RH1 (Reticulocyte-binding protein homolog 1) in Plasmodium falciparum

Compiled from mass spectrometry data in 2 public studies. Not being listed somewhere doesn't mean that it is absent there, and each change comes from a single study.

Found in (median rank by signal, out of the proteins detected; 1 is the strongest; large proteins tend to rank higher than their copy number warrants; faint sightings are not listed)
• cultured cells; #2100 of 4100 (1 study)
• gametocytes; #2600 of 4300 (1 study)

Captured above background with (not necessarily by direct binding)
• PhIL1-BirA-GFP with biotin vs wild-type 3D7 with biotin, in streptavidin pull-downs from Plasmodium falciparum PfPhIL1-BirA-GFP blood-stage parasites vs streptavidin pull-downs from Plasmodium falciparum 3D7 blood-stage parasites: 2.6x (n=2)